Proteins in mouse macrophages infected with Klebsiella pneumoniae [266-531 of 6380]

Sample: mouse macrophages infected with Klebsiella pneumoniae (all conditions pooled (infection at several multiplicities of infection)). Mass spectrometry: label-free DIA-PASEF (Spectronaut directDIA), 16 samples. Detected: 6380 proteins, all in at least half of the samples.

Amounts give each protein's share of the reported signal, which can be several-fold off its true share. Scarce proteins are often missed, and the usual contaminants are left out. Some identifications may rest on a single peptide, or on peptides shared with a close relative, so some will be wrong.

Rank,Gene name,Accession,Description,Share (%)
266,Iqgap1,Q9JKF1,Ras GTPase-activating-like protein IQGAP1,0.061
267,Hprt1,P00493,Hypoxanthine-guanine phosphoribosyltransferase,0.06
268,Rpl21,O09167,Large ribosomal subunit protein eL21,0.06
269,Ptpn6,P29351,Tyrosine-protein phosphatase non-receptor type 6,0.06
270,Eif4h,Q9WUK2,Eukaryotic translation initiation factor 4H,0.06
271,Asns,Q61024,Asparagine synthetase [glutamine-hydrolyzing],0.06
272,U2af2,P26369,Splicing factor U2AF 65 kDa subunit,0.059
273,Atp1a3,Q6PIC6,Sodium/potassium-transporting ATPase subunit alpha-3,0.059
274,Pak2,Q8CIN4,Serine/threonine-protein kinase PAK 2,0.059
275,Arpc3,Q9JM76,Actin-related protein 2/3 complex subunit 3,0.059
276,Uqcrc1,Q9CZ13,"Cytochrome b-c1 complex subunit 1, mitochondrial",0.059
277,Paics,Q9DCL9,Bifunctional phosphoribosylaminoimidazole carboxylase/phosphoribosylaminoimidazole succinocarboxamide synthetase,0.059
278,Ssb,P32067,Lupus La protein homolog,0.059
279,Parp1,Q921K2,Poly [ADP-ribose] polymerase,0.059
280,Hars1,Q61035,"Histidine--tRNA ligase, cytoplasmic",0.058
281,Hnrnpa3,Q8BG05,Heterogeneous nuclear ribonucleoprotein A3,0.057
282,Slc3a2,P10852,Amino acid transporter heavy chain SLC3A2,0.057
283,Esd,Q9R0P3,S-formylglutathione hydrolase,0.057
284,Atp5me,Q06185,"ATP synthase F(0) complex subunit e, mitochondrial",0.057
285,Hnrnpa1,P49312,Heterogeneous nuclear ribonucleoprotein A1,0.057
286,Pabpc4,A3KFU5,Polyadenylate-binding protein,0.057
287,Eif3b,Q8JZQ9,Eukaryotic translation initiation factor 3 subunit B,0.057
288,Rpl10,Q6ZWV3,Large ribosomal subunit protein uL16,0.057
289,Nudt5,Q9JKX6,ADP-sugar pyrophosphatase,0.057
290,Coro1c,Q9WUM4,Coronin-1C,0.056
291,Clic1,Q9Z1Q5,Chloride intracellular channel protein 1,0.056
292,Pdia6,Q922R8,Protein disulfide-isomerase A6,0.056
293,Etf1,Q8BWY3,Eukaryotic peptide chain release factor subunit 1,0.056
294,Rnpep,Q8VCT3,Aminopeptidase B,0.055
295,Rpl5,P47962,Large ribosomal subunit protein uL18,0.055
296,Fasn,P19096,Fatty acid synthase,0.055
297,Anxa4,P97429,Annexin A4,0.054
298,Sdhb,Q9CQA3,"Succinate dehydrogenase [ubiquinone] iron-sulfur subunit, mitochondrial",0.054
299,Hnrnpd,Q60668,Heterogeneous nuclear ribonucleoprotein D0,0.054
300,Ddost,O54734,Dolichyl-diphosphooligosaccharide--protein glycosyltransferase 48 kDa subunit,0.054
301,Fabp4,P04117,"Fatty acid-binding protein, adipocyte",0.054
302,Dars1,Q922B2,"Aspartate--tRNA ligase, cytoplasmic",0.054
303,Sarnp,Q9D1J3,SAP domain-containing ribonucleoprotein,0.053
304,Prps1,Q9D7G0,Ribose-phosphate pyrophosphokinase 1,0.053
305,Bmp4,P21275,Bone morphogenetic protein 4,0.053
306,Ftl1,P29391,Ferritin light chain 1,0.053
307,Rps20,P60867,Small ribosomal subunit protein uS10,0.053
308,Serbp1,Q9CY58,SERPINE1 mRNA-binding protein 1,0.053
309,Atp5pd,Q9DCX2,"ATP synthase peripheral stalk subunit d, mitochondrial",0.053
310,Ddb1,Q3U1J4,DNA damage-binding protein 1,0.053
311,Cox6b1,P56391,Cytochrome c oxidase subunit 6B1,0.053
312,Galk1,Q9R0N0,Galactokinase,0.052
313,Ppa1,Q9D819,Inorganic pyrophosphatase,0.052
314,Grn,P28798,Progranulin,0.052
315,Cd44,P15379,CD44 antigen,0.052
316,Etfa,Q99LC5,"Electron transfer flavoprotein subunit alpha, mitochondrial",0.051
317,Rbmx,Q9WV02,"RNA-binding motif protein, X chromosome",0.051
318,Iars1,Q8BU30,"Isoleucine--tRNA ligase, cytoplasmic",0.051
319,Rps14,P62264,Small ribosomal subunit protein uS11,0.051
320,Srsf7,Q8BL97,Serine/arginine-rich splicing factor 7,0.051
321,Blmh,Q8R016,Bleomycin hydrolase,0.05
322,Hnrnph1,O35737,Heterogeneous nuclear ribonucleoprotein H,0.05
323,Prdx5,P99029,"Peroxiredoxin-5, mitochondrial",0.05
324,Ahnak,E9Q616,AHNAK nucleoprotein,0.05
325,Dut,Q9CQ43,Deoxyuridine 5'-triphosphate nucleotidohydrolase,0.05
326,Rpl35a,O55142,Large ribosomal subunit protein eL33,0.05
327,Gatm,Q9D964,"Glycine amidinotransferase, mitochondrial",0.05
328,Ranbp1,P34022,Ran-specific GTPase-activating protein,0.05
329,Eif5a,P63242,Eukaryotic translation initiation factor 5A-1,0.05
330,Atp6v0d1,P51863,V-type proton ATPase subunit d 1,0.05
331,Snx1,Q9WV80,Sorting nexin-1,0.05
332,Idh3a,Q9D6R2,"Isocitrate dehydrogenase [NAD] subunit alpha, mitochondrial",0.049
333,Actb,E9Q5F4,"Actin, beta",0.049
334,Tmpo,Q61029,"Lamina-associated polypeptide 2, isoforms beta/delta/epsilon/gamma",0.049
335,Prpf19,Q99KP6,Pre-mRNA-processing factor 19,0.049
336,Dhx15,O35286,ATP-dependent RNA helicase DHX15,0.049
337,Suclg1,Q9WUM5,"Succinate--CoA ligase [ADP/GDP-forming] subunit alpha, mitochondrial",0.049
338,Khsrp,Q3U0V1,Far upstream element-binding protein 2,0.049
339,Farsb,Q9WUA2,Phenylalanine--tRNA ligase beta subunit,0.048
340,Sfpq,Q8VIJ6,"Splicing factor, proline- and glutamine-rich",0.048
341,Snx5,Q9D8U8,Sorting nexin-5,0.048
342,Capzb,P47757,F-actin-capping protein subunit beta,0.048
343,Nolc1,A0A286YDA2,Nucleolar and coiled-body phosphoprotein 1,0.048
344,Ctsz,Q9WUU7,Cathepsin Z,0.047
345,Nsun2,Q1HFZ0,RNA cytosine C(5)-methyltransferase NSUN2,0.047
346,Rps24,P62849,Small ribosomal subunit protein eS24,0.047
347,Eif3f,Q9DCH4,Eukaryotic translation initiation factor 3 subunit F,0.047
348,Copa,Q8CIE6,Coatomer subunit alpha,0.047
349,Ola1,Q9CZ30,Obg-like ATPase 1,0.046
350,Myh9,Q8VDD5,Myosin-9,0.046
351,Eef1b,O70251,Elongation factor 1-beta,0.046
352,Pck2,Q8BH04,"Phosphoenolpyruvate carboxykinase [GTP], mitochondrial",0.046
353,Cox4i1,P19783,"Cytochrome c oxidase subunit 4 isoform 1, mitochondrial",0.046
354,Cct2,P80314,T-complex protein 1 subunit beta,0.046
355,Caprin1,Q60865,Caprin-1,0.046
356,Raly,Q64012,RNA-binding protein Raly,0.046
357,Akr1b1,P45376,Aldo-keto reductase family 1 member B1,0.046
358,Hsph1,Q61699,Heat shock protein 105 kDa,0.045
359,Nars1,Q8BP47,"Asparagine--tRNA ligase, cytoplasmic",0.045
360,Mcm7,Q61881,DNA replication licensing factor MCM7,0.045
361,Sdha,Q8K2B3,"Succinate dehydrogenase [ubiquinone] flavoprotein subunit, mitochondrial",0.045
362,Psmc2,P46471,26S proteasome regulatory subunit 7,0.045
363,Cnbp,P53996,CCHC-type zinc finger nucleic acid binding protein,0.045
364,Impdh2,P24547,Inosine-5'-monophosphate dehydrogenase 2,0.045
365,Usp14,Q9JMA1,Ubiquitin carboxyl-terminal hydrolase 14,0.045
366,Lmnb1,P14733,Lamin-B1,0.044
367,Acat1,Q8QZT1,"Acetyl-CoA acetyltransferase, mitochondrial",0.044
368,Nop2,E9QN31,Nucleolar protein 1,0.044
369,Psmb4,P99026,Proteasome subunit beta type-4,0.044
370,Sh3bgrl3,Q91VW3,SH3 domain-binding glutamic acid-rich-like protein 3,0.044
371,Anxa3,O35639,Annexin A3,0.044
372,Ube2i,P63280,SUMO-conjugating enzyme UBC9,0.044
373,Dstn,Q9R0P5,Destrin,0.043
374,Fkbp1a,P26883,Peptidyl-prolyl cis-trans isomerase FKBP1A,0.043
375,Rsl1d1,Q8BVY0,Ribosomal L1 domain-containing protein 1,0.043
376,Tufm,Q8BFR5,"Elongation factor Tu, mitochondrial",0.043
377,Ppp1ca,P62137,Serine/threonine-protein phosphatase PP1-alpha catalytic subunit,0.043
378,Trmt112,Q9DCG9,Multifunctional methyltransferase subunit TRM112-like protein,0.043
379,Kpnb1,P70168,Importin subunit beta-1,0.042
380,Syncrip,Q7TMK9,Heterogeneous nuclear ribonucleoprotein Q,0.042
381,Rab5a,Q9CQD1,Ras-related protein Rab-5A,0.042
382,Eif2s3x,Q9Z0N1,"Eukaryotic translation initiation factor 2 subunit 3, X-linked",0.042
383,Psmd11,Q8BG32,26S proteasome non-ATPase regulatory subunit 11,0.042
384,Dab2,P98078,Disabled homolog 2,0.041
385,Trap1,Q9CQN1,"Heat shock protein 75 kDa, mitochondrial",0.041
386,Mthfd1,Q922D8,"C-1-tetrahydrofolate synthase, cytoplasmic",0.041
387,Tfrc,Q62351,Transferrin receptor protein 1,0.041
388,Lasp1,Q61792,LIM and SH3 domain protein 1,0.041
389,Rpl8,P62918,Large ribosomal subunit protein uL2,0.041
390,Actr2,P61161,Actin-related protein 2,0.041
391,Eif6,O55135,Eukaryotic translation initiation factor 6,0.04
392,Ndufa4,Q62425,Cytochrome c oxidase subunit NDUFA4,0.04
393,Txndc17,Q9CQM5,Thioredoxin domain-containing protein 17,0.04
394,Wapl,Q65Z40,Wings apart-like protein homolog,0.04
395,Hnrnpf,Q9Z2X1,Heterogeneous nuclear ribonucleoprotein F,0.04
396,Dbi,P31786,Acyl-CoA-binding protein,0.04
397,Rpl23,P62830,Large ribosomal subunit protein uL14,0.04
398,Slc25a4,P48962,ADP/ATP translocase 1,0.04
399,Ak2,Q9WTP6,"Adenylate kinase 2, mitochondrial",0.04
400,Fermt3,Q8K1B8,Fermitin family homolog 3,0.04
401,Lamp2,P17047,Lysosome-associated membrane glycoprotein 2,0.04
402,Gstm1,P10649,Glutathione S-transferase Mu 1,0.039
403,Atp6v1b2,P62814,"V-type proton ATPase subunit B, brain isoform",0.039
404,Trim28,Q62318,Transcription intermediary factor 1-beta,0.039
405,Dync1h1,Q9JHU4,Cytoplasmic dynein 1 heavy chain 1,0.039
406,Vars1,Q9Z1Q9,Valine--tRNA ligase,0.039
407,Ptges3,Q9R0Q7,Prostaglandin E synthase 3,0.039
408,Mtap,Q9CQ65,S-methyl-5'-thioadenosine phosphorylase,0.038
409,Mars1,Q68FL6,"Methionine--tRNA ligase, cytoplasmic",0.038
410,Gars1,Q9CZD3,Glycine--tRNA ligase,0.038
411,Rpl34,Q9D1R9,Large ribosomal subunit protein eL34,0.038
412,Cdc37,Q61081,Hsp90 co-chaperone Cdc37,0.037
413,Vat1,Q62465,Synaptic vesicle membrane protein VAT-1 homolog,0.037
414,Cct5,P80316,T-complex protein 1 subunit epsilon,0.037
415,Nop56,Q9D6Z1,Nucleolar protein 56,0.037
416,Ube2m,P61082,NEDD8-conjugating enzyme Ubc12,0.037
417,Rab1b,Q9D1G1,Ras-related protein Rab-1B,0.036
418,Anp32a,O35381,Acidic leucine-rich nuclear phosphoprotein 32 family member A,0.036
419,Psma4,Q9R1P0,Proteasome subunit alpha type-4,0.036
420,Hnrnpr,Q8VHM5,Heterogeneous nuclear ribonucleoprotein Q,0.036
421,Hcls1,P49710,Hematopoietic lineage cell-specific protein,0.036
422,Rbbp7,Q60973,Histone-binding protein RBBP7,0.036
423,Ptpa,P58389,Serine/threonine-protein phosphatase 2A activator,0.036
424,Fubp1,Q91WJ8,Far upstream element-binding protein 1,0.036
425,Eprs1,Q8CGC7,Bifunctional glutamate/proline--tRNA ligase,0.036
426,Mrpl12,Q9DB15,Large ribosomal subunit protein bL12m,0.036
427,Abce1,P61222,ATP-binding cassette sub-family E member 1,0.036
428,Sh3bgrl,Q9JJU8,Adapter Sh3bgrl,0.036
429,Hadhb,Q99JY0,"Trifunctional enzyme subunit beta, mitochondrial",0.036
430,Tubb6,Q922F4,Tubulin beta-6 chain,0.035
431,Rpl32,P62911,Large ribosomal subunit protein eL32,0.035
432,Ywhaq,P68254,14-3-3 protein theta,0.035
433,Lamp1,P11438,Lysosome-associated membrane glycoprotein 1,0.035
434,Prep,Q9QUR6,Prolyl endopeptidase,0.035
435,Psma3,O70435,Proteasome subunit alpha type-3,0.035
436,Abracl,Q4KML4,Costars family protein ABRACL,0.035
437,Oxct1,Q9D0K2,"Succinyl-CoA:3-ketoacid coenzyme A transferase 1, mitochondrial",0.035
438,Nat10,Q8K224,RNA cytidine acetyltransferase,0.035
439,Rtcb,Q99LF4,RNA-splicing ligase RtcB homolog,0.034
440,Ppp2cb,P62715,Serine/threonine-protein phosphatase 2A catalytic subunit beta isoform,0.034
441,Mcm3,P25206,DNA replication licensing factor MCM3,0.034
442,Prdx3,P20108,"Thioredoxin-dependent peroxide reductase, mitochondrial",0.034
443,Pfkp,Q9WUA3,"ATP-dependent 6-phosphofructokinase, platelet type",0.034
444,Aldh9a1,Q9JLJ2,4-trimethylaminobutyraldehyde dehydrogenase,0.034
445,Eif3a,P23116,Eukaryotic translation initiation factor 3 subunit A,0.034
446,Rbm14,Q8C2Q3,RNA-binding protein 14,0.034
447,Rpn1,Q91YQ5,Dolichyl-diphosphooligosaccharide--protein glycosyltransferase subunit 1,0.034
448,Eif2s2,Q99L45,Eukaryotic translation initiation factor 2 subunit 2,0.034
449,Sf3b3,Q921M3,Splicing factor 3B subunit 3,0.034
450,Atp6v1a,P50516,V-type proton ATPase catalytic subunit A,0.034
451,Cand1,Q6ZQ38,Cullin-associated NEDD8-dissociated protein 1,0.034
452,Psmb6,Q60692,Proteasome subunit beta type-6,0.034
453,Tars1,Q9D0R2,"Threonine--tRNA ligase 1, cytoplasmic",0.034
454,Fcgr3,P08508,Low affinity immunoglobulin gamma Fc region receptor III,0.034
455,Wipf1,Q8K1I7,WAS/WASL-interacting protein family member 1,0.033
456,Fcer1g,P20491,High affinity immunoglobulin epsilon receptor subunit gamma,0.033
457,Rpl37a,P61514,Large ribosomal subunit protein eL43,0.033
458,Dpysl2,O08553,Dihydropyrimidinase-related protein 2,0.033
459,Tpp2,Q64514,Tripeptidyl-peptidase 2,0.033
460,Etfb,Q9DCW4,Electron transfer flavoprotein subunit beta,0.033
461,Fdps,Q920E5,Farnesyl pyrophosphate synthase,0.033
462,Hmgb2,P30681,High mobility group protein B2,0.033
463,Ppp1cb,P62141,Serine/threonine-protein phosphatase PP1-beta catalytic subunit,0.033
464,Psmc6,P62334,26S proteasome regulatory subunit 10B,0.033
465,Ppp2r1a,Q76MZ3,Serine/threonine-protein phosphatase 2A 65 kDa regulatory subunit A alpha isoform,0.033
466,Nsf,P46460,Vesicle-fusing ATPase,0.033
467,Ube2n,P61089,Ubiquitin-conjugating enzyme E2 N,0.033
468,Ahsa1,Q8BK64,Activator of 90 kDa heat shock protein ATPase homolog 1,0.033
469,Serpinb6,Q60854,Serpin B6,0.032
470,Cmpk1,Q9DBP5,UMP-CMP kinase,0.032
471,Nop58,Q6DFW4,Nucleolar protein 58,0.032
472,Ide,Q9JHR7,Insulin-degrading enzyme,0.032
473,Copb2,O55029,Coatomer subunit beta',0.032
474,Eif3l,Q8QZY1,Eukaryotic translation initiation factor 3 subunit L,0.032
475,Tektl1,Q9D4K7,Tektin-like protein 1,0.032
476,Idi1,P58044,Isopentenyl-diphosphate Delta-isomerase 1,0.032
477,Lars1,Q8BMJ2,"Leucine--tRNA ligase, cytoplasmic",0.032
478,Cct4,P80315,T-complex protein 1 subunit delta,0.032
479,Gsr,P47791,"Glutathione reductase, mitochondrial",0.032
480,Ipo4,Q8VI75,Importin-4,0.032
481,Naca,P70670,"Nascent polypeptide-associated complex subunit alpha, muscle-specific form",0.031
482,Ap2b1,Q9DBG3,AP-2 complex subunit beta,0.031
483,Ssrp1,Q08943,FACT complex subunit SSRP1,0.031
484,Ipo5,Q8BKC5,Importin-5,0.031
485,Septin11,Q8C1B7,Septin-11,0.031
486,Mcm2,P97310,DNA replication licensing factor MCM2,0.031
487,Ube2v1,Q9CZY3,Ubiquitin-conjugating enzyme E2 variant 1,0.031
488,Strap,Q9Z1Z2,Serine-threonine kinase receptor-associated protein,0.031
489,Ddx1,Q91VR5,ATP-dependent RNA helicase DDX1,0.031
490,Rab1a,P62821,Ras-related protein Rab-1A,0.031
491,Ddx6,P54823,Probable ATP-dependent RNA helicase DDX6,0.031
492,Psmb1,O09061,Proteasome subunit beta type-1,0.031
493,Pfdn2,O70591,Prefoldin subunit 2,0.031
494,Vdac3,Q60931,Non-selective voltage-gated ion channel VDAC3,0.031
495,Gnpda1,O88958,Glucosamine-6-phosphate deaminase 1,0.031
496,Nampt,Q99KQ4,Nicotinamide phosphoribosyltransferase,0.03
497,Fkbp3,Q62446,Peptidyl-prolyl cis-trans isomerase FKBP3,0.03
498,Snrnp70,Q62376,U1 small nuclear ribonucleoprotein 70 kDa,0.03
499,Ufm1,P61961,Ubiquitin-fold modifier 1,0.03
500,Pnp,P23492,Purine nucleoside phosphorylase,0.03
501,Elavl1,P70372,ELAV-like protein 1,0.03
502,Vwa5a,Q99KC8,von Willebrand factor A domain-containing protein 5A,0.03
503,Cuta,Q9CQ89,Protein CutA,0.03
504,Rangap1,P46061,Ran GTPase-activating protein 1,0.03
505,Ddx17,Q501J6,Probable ATP-dependent RNA helicase DDX17,0.029
506,Psma2,P49722,Proteasome subunit alpha type-2,0.029
507,Matr3,Q8K310,Matrin-3,0.029
508,Mat2a,Q3THS6,S-adenosylmethionine synthase isoform type-2,0.029
509,Ptk2,P34152,Focal adhesion kinase 1,0.029
510,Psma5,Q9Z2U1,Proteasome subunit alpha type-5,0.029
511,Aldh18a1,Q9Z110,Delta-1-pyrroline-5-carboxylate synthase,0.029
512,Get3,O54984,ATPase GET3,0.029
513,Cad,B2RQC6,Multifunctional protein CAD,0.029
514,Sf3b1,Q99NB9,Splicing factor 3B subunit 1,0.028
515,Lrpprc,Q6PB66,"Leucine-rich PPR motif-containing protein, mitochondrial",0.028
516,Usp5,P56399,Ubiquitin carboxyl-terminal hydrolase 5,0.028
517,Ipo7,Q9EPL8,Importin-7,0.028
518,Dek,Q7TNV0,Protein DEK,0.028
519,Ndufs1,Q91VD9,"NADH-ubiquinone oxidoreductase 75 kDa subunit, mitochondrial",0.028
520,Rpa1,Q8VEE4,Replication protein A 70 kDa DNA-binding subunit,0.028
521,Gsn,P13020,Gelsolin,0.028
522,Hdlbp,Q8VDJ3,Vigilin,0.028
523,Acy1,Q99JW2,Aminoacylase-1,0.028
524,Acaa1a,Q921H8,"3-ketoacyl-CoA thiolase A, peroxisomal",0.028
525,Txndc5,Q91W90,Thioredoxin domain-containing protein 5,0.028
526,Aars1,Q8BGQ7,"Alanine--tRNA ligase, cytoplasmic",0.028
527,Ppid,Q9CR16,Peptidyl-prolyl cis-trans isomerase D,0.028
528,Dhfr,P00375,Dihydrofolate reductase,0.028
529,Atp5mf,P56135,"ATP synthase F(0) complex subunit f, mitochondrial",0.028
530,Macroh2a1,Q9QZQ8,Core histone macro-H2A.1,0.028
531,Anxa1,P10107,Annexin A1,0.028